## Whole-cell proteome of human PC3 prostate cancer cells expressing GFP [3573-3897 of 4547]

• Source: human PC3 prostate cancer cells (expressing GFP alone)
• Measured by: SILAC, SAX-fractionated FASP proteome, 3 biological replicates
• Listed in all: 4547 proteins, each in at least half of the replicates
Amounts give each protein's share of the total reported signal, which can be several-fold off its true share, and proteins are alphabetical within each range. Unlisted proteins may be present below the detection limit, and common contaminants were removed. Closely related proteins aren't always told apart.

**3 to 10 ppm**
Symbol,Accession,Protein
ABCB7,O75027,"Iron-sulfur clusters transporter ABCB7, mitochondrial"
ACBD5,Q5T8D3,Acyl-CoA-binding domain-containing protein 5
ADA,P00813,Adenosine deaminase
ADAM10,O14672,Disintegrin and metalloproteinase domain-containing protein 10
ADD2,P35612,Beta-adducin
AGPAT1,Q99943,1-acyl-sn-glycerol-3-phosphate acyltransferase alpha
AGPAT3,Q9NRZ7,1-acyl-sn-glycerol-3-phosphate acyltransferase gamma
AHCYL2,Q96HN2,Adenosylhomocysteinase 3
AKAP1,Q92667,"A-kinase anchor protein 1, mitochondrial"
AKAP10,O43572,"A-kinase anchor protein 10, mitochondrial"
AKAP9,Q99996,A-kinase anchor protein 9
AKT2,P31751,RAC-beta serine/threonine-protein kinase
ALG5,Q9Y673,Dolichyl-phosphate beta-glucosyltransferase
ANKMY2,Q8IV38,Ankyrin repeat and MYND domain-containing protein 2
ANKRD28/ANKRD44,O15084,Serine/threonine-protein phosphatase 6 regulatory ankyrin repeat subunit A
ANKS1A,Q92625,Ankyrin repeat and SAM domain-containing protein 1A
ANO1,Q5XXA6,Anoctamin-1
AP1S1,P61966,AP-1 complex subunit sigma-1A
ARFGEF2,Q9Y6D5,Brefeldin A-inhibited guanine nucleotide-exchange protein 2
ARMC8,Q8IUR7,Armadillo repeat-containing protein 8
ARMH3,Q5T2E6,Armadillo-like helical domain-containing protein 3
ARRB1,P49407,Beta-arrestin-1
ASB9,Q96DX5,Ankyrin repeat and SOCS box protein 9
ASRGL1,Q7L266,Isoaspartyl peptidase/L-asparaginase
ATAD1,Q8NBU5,Outer mitochondrial transmembrane helix translocase
ATAD2,Q6PL18,ATPase family AAA domain-containing protein 2
ATP6V0A2,Q9Y487,V-type proton ATPase 116 kDa subunit a 2
BAIAP2,Q9UQB8,BAR/IMD domain-containing adapter protein 2
BAK1,Q16611,Bcl-2 homologous antagonist/killer
BCKDHB,P21953,"2-oxoisovalerate dehydrogenase subunit beta, mitochondrial"
BECN1,Q14457,Beclin-1
BRD4,O60885,Bromodomain-containing protein 4
BRI3BP,Q8WY22,BRI3-binding protein
BTAF1,O14981,TATA-binding protein-associated factor 172
C12orf57,Q99622,Protein C10
C1orf50,Q9BV19,Uncharacterized protein C1orf50
C3orf38,Q5JPI3,Uncharacterized protein C3orf38
CAPN7,Q9Y6W3,Calpain-7
CASKIN2/CASKIN1,Q8WXE0,Caskin-2
CBX8,Q9HC52,Chromobox protein homolog 8
CCDC88A,Q3V6T2,Girdin
CCNK,O75909,Cyclin-K
CDC26,Q8NHZ8,Anaphase-promoting complex subunit CDC26
CDC37L1,Q7L3B6,Hsp90 co-chaperone Cdc37-like 1
CDK7,P50613,Cyclin-dependent kinase 7
CDKAL1,Q5VV42,Threonylcarbamoyladenosine tRNA methylthiotransferase
CFDP1,Q9UEE9,Craniofacial development protein 1
CHMP4C,Q96CF2,Charged multivesicular body protein 4c
CHMP6,Q96FZ7,Charged multivesicular body protein 6
CHST14,Q8NCH0,Carbohydrate sulfotransferase 14
CIAPIN1,Q6FI81,Anamorsin
COG8,Q96MW5,Conserved oligomeric Golgi complex subunit 8
COMMD4,Q9H0A8,COMM domain-containing protein 4
COMMD5,Q9GZQ3,COMM domain-containing protein 5
CPD,O75976,Carboxypeptidase D
CPEB4/CPEB3/CPEB2,Q17RY0,Cytoplasmic polyadenylation element-binding protein 4
CTDP1,Q9Y5B0,RNA polymerase II subunit A C-terminal domain phosphatase
CTU2,Q2VPK5,Cytoplasmic tRNA 2-thiolation protein 2
CUX1,Q13948,Protein CASP
CWC15,Q9P013,Spliceosome-associated protein CWC15 homolog
DAAM1,Q9Y4D1,Disheveled-associated activator of morphogenesis 1
DAPK3,O43293,Death-associated protein kinase 3
DCAF5,Q96JK2,DDB1- and CUL4-associated factor 5
DCAKD,Q8WVC6,Dephospho-CoA kinase domain-containing protein
DCTD,P32321,Deoxycytidylate deaminase
DCUN1D5,Q9BTE7,DCN1-like protein 5
DDHD1,Q8NEL9,Phospholipase DDHD1
DDX10,Q13206,Probable ATP-dependent RNA helicase DDX10
DDX49,Q9Y6V7,Probable ATP-dependent RNA helicase DDX49
DDX55,Q8NHQ9,ATP-dependent RNA helicase DDX55
DEF6,Q9H4E7,Differentially expressed in FDCP 6 homolog
DIAPH2,O60879,Protein diaphanous homolog 2
DOP1B,Q9Y3R5,Protein DOP1B
DTX3L,Q8TDB6,E3 ubiquitin-protein ligase DTX3L
DYNC2H1,Q8NCM8,Cytoplasmic dynein 2 heavy chain 1
EDEM3,Q9BZQ6,ER degradation-enhancing alpha-mannosidase-like protein 3
EFNB1,P98172,Ephrin-B1
EFR3A,Q14156,Protein EFR3 homolog A
ENDOD1,O94919,Endonuclease domain-containing 1 protein
ERAP2,Q6P179,Endoplasmic reticulum aminopeptidase 2
ERBIN,Q96RT1,Erbin
EVPL,Q92817,Envoplakin
EXOG,Q9Y2C4,"Nuclease EXOG, mitochondrial"
EXOSC3,Q9NQT5,Exosome complex component RRP40
EXOSC4,Q9NPD3,Exosome complex component RRP41
EXT2,Q93063,Exostosin-2
FBN2,P35556,Fibrillin-2
FBXL18,Q96ME1,F-box/LRR-repeat protein 18
FERMT1,Q9BQL6,Fermitin family homolog 1
FEZ2,Q9UHY8,Fasciculation and elongation protein zeta-2
FKBP14,Q9NWM8,Peptidyl-prolyl cis-trans isomerase FKBP14
FMR1,Q06787,Fragile X messenger ribonucleoprotein 1
FNDC3B,Q53EP0,Fibronectin type III domain-containing protein 3B
FRG1,Q14331,Protein FRG1
GABARAPL2,P60520,Gamma-aminobutyric acid receptor-associated protein-like 2
GEMIN2,O14893,Gem-associated protein 2
GEMIN4,P57678,Gem-associated protein 4
GNG2,P59768,Guanine nucleotide-binding protein G(I)/G(S)/G(O) subunit gamma-2
GNPAT,O15228,Dihydroxyacetone phosphate acyltransferase
GOLIM4,O00461,Golgi integral membrane protein 4
GPATCH8,Q9UKJ3,G patch domain-containing protein 8
GPC4,O75487,Glypican-4
GPKOW,Q92917,G-patch domain and KOW motifs-containing protein
GPN3,Q9UHW5,GPN-loop GTPase 3
GSTCD,Q8NEC7,Glutathione S-transferase C-terminal domain-containing protein
GTF3C3,Q9Y5Q9,General transcription factor 3C polypeptide 3
GTF3C5,Q9Y5Q8,General transcription factor 3C polypeptide 5
HEATR5A,Q86XA9,HEAT repeat-containing protein 5A
HELZ,P42694,Probable helicase with zinc finger domain
HMGCL,P35914,"Hydroxymethylglutaryl-CoA lyase, mitochondrial"
HMGN5,P82970,High mobility group nucleosome-binding domain-containing protein 5
HOMER3,Q9NSC5,Homer protein homolog 3
HPF1,Q9NWY4,Histone PARylation factor 1
IDI1,Q13907,Isopentenyl-diphosphate Delta-isomerase 1
IFIT1,P09914,Antiviral innate immune response effector IFIT1
INPP5K,Q9BT40,Inositol polyphosphate 5-phosphatase K
INTS13,Q9NVM9,Integrator complex subunit 13
INTS4,Q96HW7,Integrator complex subunit 4
INTS7,Q9NVH2,Integrator complex subunit 7
IREB2,P48200,Iron-responsive element-binding protein 2
IRF2BP2,Q7Z5L9,Interferon regulatory factor 2-binding protein 2
IRS1,P35568,Insulin receptor substrate 1
ISG20L2,Q9H9L3,Interferon-stimulated 20 kDa exonuclease-like 2
KEAP1,Q14145,Kelch-like ECH-associated protein 1
KIF13B/KIF13A,Q9NQT8,Kinesin-like protein KIF13B
KLC4,Q9NSK0,Kinesin light chain 4
KLF5,Q13887,Krueppel-like factor 5
KLHDC2,Q9Y2U9,Kelch domain-containing protein 2
KLHL42,Q9P2K6,Kelch-like protein 42
KNTC1,P50748,Kinetochore-associated protein 1
LACTB,P83111,"Serine beta-lactamase-like protein LACTB, mitochondrial"
LAMB3,Q13751,Laminin subunit beta-3
LIG3,P49916,DNA ligase 3
LLGL2,Q6P1M3,LLGL scribble cell polarity complex component 2
LPCAT3,Q6P1A2,Lysophospholipid acyltransferase 5
LPCAT4,Q643R3,Lysophospholipid acyltransferase LPCAT4
LPIN1,Q14693,Phosphatidate phosphatase LPIN1
LRP1,Q07954,Prolow-density lipoprotein receptor-related protein 1
LRRC1,Q9BTT6,Leucine-rich repeat-containing protein 1
LRRFIP2,Q9Y608,Leucine-rich repeat flightless-interacting protein 2
LYPLA1,O75608,Acyl-protein thioesterase 1
MALT1,Q9UDY8,Mucosa-associated lymphoid tissue lymphoma translocation protein 1
MAN1B1,Q9UKM7,"Endoplasmic reticulum mannosyl-oligosaccharide 1,2-alpha-mannosidase"
MAP2K4,P45985,Dual specificity mitogen-activated protein kinase kinase 4
MCAT,Q8IVS2,"Malonyl-CoA-acyl carrier protein transacylase, mitochondrial"
MGAT2,Q10469,"Alpha-1,6-mannosyl-glycoprotein 2-beta-N-acetylglucosaminyltransferase"
MIOS,Q9NXC5,GATOR2 complex protein MIOS
MKLN1,Q9UL63,Muskelin
MMUT,P22033,"Methylmalonyl-CoA mutase, mitochondrial"
MOCS3,O95396,Adenylyltransferase and sulfurtransferase MOCS3
MORF4L1,Q9UBU8,Mortality factor 4-like protein 1
MORF4L2,Q15014,Mortality factor 4-like protein 2
MPHOSPH8,Q99549,M-phase phosphoprotein 8
MPP7,Q5T2T1,MAGUK p55 subfamily member 7
MRPL48,Q96GC5,Large ribosomal subunit protein mL48
MRPL53,Q96EL3,Large ribosomal subunit protein mL53
MRPS33,Q9Y291,Small ribosomal subunit protein mS33
MTARC2,Q969Z3,Mitochondrial amidoxime reducing component 2
MTCL1,Q9Y4B5,Microtubule cross-linking factor 1
MTMR12,Q9C0I1,Myotubularin-related protein 12
MVB12A,Q96EY5,Multivesicular body subunit 12A
MYCBP2,O75592,E3 ubiquitin-protein ligase MYCBP2
MYEF2,Q9P2K5,Myelin expression factor 2
NBEAL1,Q6ZS30,Neurobeachin-like protein 1
NBN,O60934,Nibrin
NCAPH,Q15003,Condensin complex subunit 2
NDFIP1,Q9BT67,NEDD4 family-interacting protein 1
NDUFAF6,Q330K2,"NADH dehydrogenase (ubiquinone) complex I, assembly factor 6"
NECTIN2,Q92692,Nectin-2
NECTIN3,Q9NQS3,Nectin-3
NEDD4,P46934,E3 ubiquitin-protein ligase NEDD4
NEMP1,O14524,Nuclear envelope integral membrane protein 1
NFKB2,Q00653,Nuclear factor NF-kappa-B p100 subunit
NGDN,Q8NEJ9,Neuroguidin
NIPA1,Q7RTP0,Magnesium transporter NIPA1
NME2,P22392,Nucleoside diphosphate kinase B
NME7,Q9Y5B8,Nucleoside diphosphate kinase homolog 7
NOA1,Q8NC60,Nitric oxide-associated protein 1
NSD2,O96028,Histone-lysine N-methyltransferase NSD2
NSUN4,Q96CB9,5-cytosine rRNA methyltransferase NSUN4
NTN4,Q9HB63,Netrin-4
NUDT3,O95989,Diphosphoinositol polyphosphate phosphohydrolase 1
ODR4,Q5SWX8,Protein odr-4 homolog
OPLAH,O14841,5-oxoprolinase
ORC3,Q9UBD5,Origin recognition complex subunit 3
ORC5,O43913,Origin recognition complex subunit 5
OSBP2,Q969R2,Oxysterol-binding protein 2
OSBPL10,Q9BXB5,Oxysterol-binding protein-related protein 10
OSBPL9,Q96SU4,Oxysterol-binding protein-related protein 9
OTULIN,Q96BN8,Ubiquitin thioesterase otulin
OTULINL,Q9NUU6,Inactive ubiquitin thioesterase OTULINL
OXR1,Q8N573,Oxidation resistance protein 1
OXSM,Q9NWU1,"3-oxoacyl-[acyl-carrier-protein] synthase, mitochondrial"
PAAF1,Q9BRP4,Proteasomal ATPase-associated factor 1
PAF1,Q8N7H5,RNA polymerase II-associated factor 1 homolog
PALLD,Q8WX93,Palladin
PARP4,Q9UKK3,Protein mono-ADP-ribosyltransferase PARP4
PAWR,Q96IZ0,PRKC apoptosis WT1 regulator protein
PCCB,P05166,"Propionyl-CoA carboxylase beta chain, mitochondrial"
PCF11,O94913,Pre-mRNA cleavage complex 2 protein Pcf11
PCIF1,Q9H4Z3,mRNA (2'-O-methyladenosine-N(6)-)-methyltransferase
PCM1,Q15154,Pericentriolar material 1 protein
PDK2,Q15119,"[Pyruvate dehydrogenase (acetyl-transferring)] kinase isozyme 2, mitochondrial"
PHLDB2,Q86SQ0,Pleckstrin homology-like domain family B member 2
PIGG,Q5H8A4,"GPI ethanolamine phosphate transferase 2, catalytic subunit"
PIK3R4,Q99570,Phosphoinositide 3-kinase regulatory subunit 4
POFUT2,Q9Y2G5,GDP-fucose protein O-fucosyltransferase 2
POGZ,Q7Z3K3,Pogo transposable element with ZNF domain
POLG2,Q9UHN1,DNA polymerase subunit gamma-2
POLR1D,Q9Y2S0,DNA-directed RNA polymerases I and III subunit RPAC2
POLR1G,O15446,DNA-directed RNA polymerase I subunit RPA34
POLR2J2/POLR2J/POLR2J3,Q9GZM3,DNA-directed RNA polymerase II subunit RPB11-b1
POLR3D,P05423,DNA-directed RNA polymerase III subunit RPC4
POLR3G,O15318,DNA-directed RNA polymerase III subunit RPC7
POM121C/POM121B/POM121,A8CG34,Nuclear envelope pore membrane protein POM 121C
PPHLN1,Q8NEY8,Periphilin-1
PPIL4,Q8WUA2,Peptidyl-prolyl cis-trans isomerase-like 4
PPM1H,Q9ULR3,Protein phosphatase 1H
PPP1R9B,Q96SB3,Neurabin-2
PPP3R1,P63098,Calcineurin subunit B type 1
PRC1,O43663,Protein regulator of cytokinesis 1
PTPN14,Q15678,Tyrosine-protein phosphatase non-receptor type 14
PTPRK,Q15262,Receptor-type tyrosine-protein phosphatase kappa
PTPRS,Q13332,Receptor-type tyrosine-protein phosphatase S
PURB,Q96QR8,Transcriptional regulator protein Pur-beta
PYM1,Q9BRP8,Partner of Y14 and mago
RAB2B,Q8WUD1,Ras-related protein Rab-2B
RABGEF1,Q9UJ41,Rab5 GDP/GTP exchange factor
RABL3,Q5HYI8,Rab-like protein 3
RACGAP1,Q9H0H5,Rac GTPase-activating protein 1
RALB,P11234,Ras-related protein Ral-B
RANBP9,Q96S59,Ran-binding protein 9
RAPGEF6,Q8TEU7,Rap guanine nucleotide exchange factor 6
RASA3,Q14644,Ras GTPase-activating protein 3
RBFOX2,O43251,RNA binding protein fox-1 homolog 2
RBM6,P78332,RNA-binding protein 6
RBM7,Q9Y580,RNA-binding protein 7
RBP7,Q96R05,Retinoid-binding protein 7
RIF1,Q5UIP0,Telomere-associated protein RIF1
RIN1,Q13671,Ras and Rab interactor 1
RNASEH2A,O75792,Ribonuclease H2 subunit A
RNASEH2C,Q8TDP1,Ribonuclease H2 subunit C
RSF1,Q96T23,Remodeling and spacing factor 1
RUFY2,Q8WXA3,RUN and FYVE domain-containing protein 2
SAV1,Q9H4B6,Protein salvador homolog 1
SDCBP,O00560,Syntenin-1
SEMA3C,Q99985,Semaphorin-3C
SETD2,Q9BYW2,Histone-lysine N-methyltransferase SETD2
SEZ6L2,Q6UXD5,Seizure 6-like protein 2
SGSH,P51688,N-sulphoglucosamine sulphohydrolase
SH3BP5L,Q7L8J4,SH3 domain-binding protein 5-like
SHC1,P29353,SHC-transforming protein 1
SIX4,Q9UIU6,Homeobox protein SIX4
SLC12A4,Q9UP95,Solute carrier family 12 member 4
SLC25A21,Q9BQT8,Mitochondrial 2-oxodicarboxylate carrier
SLC25A29,Q8N8R3,Mitochondrial basic amino acids transporter
SLC4A1AP,Q9BWU0,Kanadaptin
SLIT2,O94813,Slit homolog 2 protein
SMARCAD1,Q9H4L7,SWI/SNF-related matrix-associated actin-dependent regulator of chromatin subfamily A containing DEAD/H box 1
SMG1,Q96Q15,Serine/threonine-protein kinase SMG1
SMG5,Q9UPR3,Nonsense-mediated mRNA decay factor SMG5
SMPD1,P17405,Sphingomyelin phosphodiesterase
SMYD5,Q6GMV2,Protein-lysine N-trimethyltransferase SMYD5
SNAP47,Q5SQN1,Synaptosomal-associated protein 47
SNX33,Q8WV41,Sorting nexin-33
SORL1,Q92673,Sortilin-related receptor
SOS1,Q07889,Son of sevenless homolog 1
SPATS2,Q86XZ4,Spermatogenesis-associated serine-rich protein 2
SPINT1,O43278,Kunitz-type protease inhibitor 1
SQLE,Q14534,Squalene monooxygenase
STAM2,O75886,Signal transducing adapter molecule 2
STIM2,Q9P246,Stromal interaction molecule 2
STK4,Q13043,Serine/threonine-protein kinase 4
STRIP1,Q5VSL9,Striatin-interacting protein 1
SYNCRIP,O60506,Heterogeneous nuclear ribonucleoprotein Q
SYTL2,Q9HCH5,Synaptotagmin-like protein 2
TACC3,Q9Y6A5,Transforming acidic coiled-coil-containing protein 3
TAF2,Q6P1X5,Transcription initiation factor TFIID subunit 2
TBC1D13,Q9NVG8,TBC1 domain family member 13
TBCC,Q15814,Tubulin-specific chaperone C
TBCEL,Q5QJ74,Tubulin-specific chaperone cofactor E-like protein
TEX2,Q8IWB9,Testis-expressed protein 2
TFIP11,Q9UBB9,Tuftelin-interacting protein 11
TGFBRAP1,Q8WUH2,Transforming growth factor-beta receptor-associated protein 1
THADA,Q6YHU6,tRNA (32-2'-O)-methyltransferase regulator THADA
TM9SF1,O15321,Transmembrane 9 superfamily member 1
TMED8,Q6PL24,Protein TMED8
TMEM59,Q9BXS4,Transmembrane protein 59
TMEM63B,Q5T3F8,Mechanosensitive cation channel TMEM63B
TNFRSF21,O75509,Tumor necrosis factor receptor superfamily member 21
TOM1L1,O75674,TOM1-like protein 1
TOR1AIP2,Q8NFQ8,Torsin-1A-interacting protein 2
TRAPPC12,Q8WVT3,Trafficking protein particle complex subunit 12
TRAPPC9,Q96Q05,Trafficking protein particle complex subunit 9
TRIM58,Q8NG06,E3 ubiquitin-protein ligase TRIM58
TRMU,O75648,Mitochondrial tRNA-specific 2-thiouridylase 1
TTC17,Q96AE7,Tetratricopeptide repeat protein 17
TTL,Q8NG68,Tubulin--tyrosine ligase
TTN,Q8WZ42,Titin
TUBGCP3,Q96CW5,Gamma-tubulin complex component 3
TWSG1,Q9GZX9,Twisted gastrulation protein homolog 1
UBASH3B,Q8TF42,Ubiquitin-associated and SH3 domain-containing protein B
UBE2E2/UBE2E3,Q96LR5,Ubiquitin-conjugating enzyme E2 E2
UBE2L6,O14933,Ubiquitin/ISG15-conjugating enzyme E2 L6
UBL7,Q96S82,Ubiquitin-like protein 7
UBXN4,Q92575,UBX domain-containing protein 4
UCKL1,Q9NWZ5,Uridine-cytidine kinase-like 1
UPP1,Q16831,Uridine phosphorylase 1
USP19,O94966,Ubiquitin carboxyl-terminal hydrolase 19
UTP23,Q9BRU9,rRNA-processing protein UTP23 homolog
UTP25,Q68CQ4,U3 small nucleolar RNA-associated protein 25 homolog
VCPIP1,Q96JH7,Deubiquitinating protein VCPIP1
VPS25,Q9BRG1,Vacuolar protein-sorting-associated protein 25
VPS37C,A5D8V6,Vacuolar protein sorting-associated protein 37C
WAC,Q9BTA9,WW domain-containing adapter protein with coiled-coil
WDR89,Q96FK6,WD repeat-containing protein 89
XRCC1,P18887,DNA repair protein XRCC1
XRCC4,Q13426,DNA repair protein XRCC4
ZC3H7A,Q8IWR0,Zinc finger CCCH domain-containing protein 7A
ZC3H7B,Q9UGR2,Zinc finger CCCH domain-containing protein 7B
ZCCHC8,Q6NZY4,Zinc finger CCHC domain-containing protein 8
ZDHHC5,Q9C0B5,Palmitoyltransferase ZDHHC5
ZFHX4,Q86UP3,Zinc finger homeobox protein 4
ZFYVE21,Q9BQ24,Zinc finger FYVE domain-containing protein 21
ZMYM3,Q14202,Zinc finger MYM-type protein 3